== Metabolites detected in blood serum of E17.5 wild-type C57BL/6 mouse fetuses ==

Blood was collected from late-gestation (E17.5) mouse fetuses after decapitation and profiled with a targeted gas chromatography–mass spectrometry panel of small metabolites. These fetuses are wild-type controls from a study of EED, a core subunit of Polycomb Repressive Complex 2 that deposits H3K27me3 and underlies a non-canonical form of genomic imprinting set up in the oocyte. Male and female fetuses are pooled in this group.

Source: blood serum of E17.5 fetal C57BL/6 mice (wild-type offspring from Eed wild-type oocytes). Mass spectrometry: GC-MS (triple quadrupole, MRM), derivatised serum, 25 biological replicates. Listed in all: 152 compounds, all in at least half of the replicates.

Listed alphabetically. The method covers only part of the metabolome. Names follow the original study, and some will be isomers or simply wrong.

- 1,5-Anhydrosorbitol
- 1-Hexadecanol
- 2-Aminobutyric acid
- 2-Aminopimelic acid
- 2-Deoxyribose
- 2-Hydroxy-3-methylbutyric acid
- 2-Hydroxybutyric acid
- 2-Hydroxyglutaric acid
- 2-Hydroxyisobutyric acid
- 2-Oxoglutaric acid
- 2-Oxoisovaleric acid
- 2-Phosphoglyceric acid
- 3-Hydroxybutyric acid
- 3-Hydroxyglutaric acid
- 3-Hydroxyisobutyric acid
- 3-Hydroxyisovaleric acid
- 3-Methyl-2-oxovaleric acid
- 3-Phosphoglyceric acid
- 4-Hydroxybenzoic acid
- 4-Hydroxyproline
- 5-Aminopentanoic acid
- Acetoacetic acid
- Acetylglycine
- Adenine
- Alanine
- Aminoadipic acid
- Arabinose
- Arabitol
- Arachidonic acid
- Arginine
- Asparagine
- Aspartic acid
- Azelaic acid
- Benzoic acid
- beta-Alanine
- Cadaverine
- Capric acid
- Caproic acid
- Caprylic acid
- Cholesterol
- cis-Aconitic acid
- Citramalic acid
- Citric acid
- Creatinine
- Cysteine
- Cytosine
- Dihydrouracil
- Dimethylglycine
- Elaidic acid
- EPA
- Erythritol
- Erythrulose
- Ethanolamine
- Fructose
- Fucose
- Fumaric acid
- GABA
- Glucaric acid
- Gluconic acid
- Glucose
- Glucose 6-phosphate
- Glucuronic acid
- Glutamic acid
- Glutamine
- Glutaric acid
- Glutathione
- Glyceric acid
- Glycerol
- Glycerol 3-phosphate
- Glycine
- Glycolic acid
- Glycyl-glycine
- Glyoxylic acid
- Guanine
- Heptadecanoic acid
- Homoserine
- Hypotaurine
- Hypoxanthine
- Isocitric acid
- Isoleucine
- Lactic acid
- Lauric acid
- Leucine
- Linoleic acid
- Lysine
- Maleic acid
- Malic acid
- Malonic acid
- Mannitol
- Methionine
- Methylmalonic acid
- MG O-18:0
- myo-Inositol
- Myristic acid
- N-Acetylalanine
- N-Acetylaspartic acid
- N-Acetylglutamic acid
- N-Acetylglutamine
- N-Acetylserine
- N-Formylmethionine
- Nicotinamide
- Nicotinic acid
- Nonanoic acid
- Norepinephrine
- Octadecanol
- Oleic acid
- Ornithine
- Oxalic acid
- Palmitic acid
- Palmitoleic acid
- Pantothenic acid
- Phenylalanine
- Phenyllactic acid
- Phosphoenolpyruvic acid
- Phosphoethanolamine
- Phosphoric acid
- Pipecolic acid
- Proline
- Putrescine
- Pyroglutamic acid
- Pyruvic acid
- Ribitol
- Ribose
- Sedoheptulose
- Sedoheptulose 7-phosphate
- Serine
- Serotonin
- Sorbitol
- Sorbose
- Stearic acid
- Succinic acid
- Tagatose
- Taurine
- Threitol
- Threonic acid
- Threonine
- Thymidine
- Thymine
- Trehalose
- Tryptamine
- Tryptophan
- Tyramine
- Tyrosine
- Uracil
- Urea
- Ureidopropionic acid
- Uridine
- Valine
- Xanthine
- Xylitol
- Xylose
- Xylulose

The panel covers amino acids, central carbon metabolism intermediates such as lactate, pyruvate, citrate and glycolytic phosphates, sugars and polyols, free fatty acids and nucleobases, so this is a list of what was detected rather than a ranking by amount. Plant-derived or dietary compounds such as stigmasterol, sucrose and trehalose probably reach the fetus from maternal chow. Blood was taken into EDTA and spun, so the fluid is closer to plasma than to clotted serum.